**Drosophila melanogaster GH04538p (Dmel\CG8785)**

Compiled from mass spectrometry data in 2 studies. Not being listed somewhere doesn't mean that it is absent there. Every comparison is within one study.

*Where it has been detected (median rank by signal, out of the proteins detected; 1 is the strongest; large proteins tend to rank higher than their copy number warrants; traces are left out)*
prepupa  #4400 of 6900 (1 study)

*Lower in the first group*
P. entomophila infection (6 h) vs uninfected — dissected guts of adult male Drosophila melanogaster — 1.6× (n=5)
P. entomophila infection (16 h) vs uninfected — dissected guts of adult male Drosophila melanogaster — 2.4× (n=5)
P. entomophila infection (16 h) vs uninfected — dissected guts of adult female Drosophila melanogaster — 3.2× (n=5)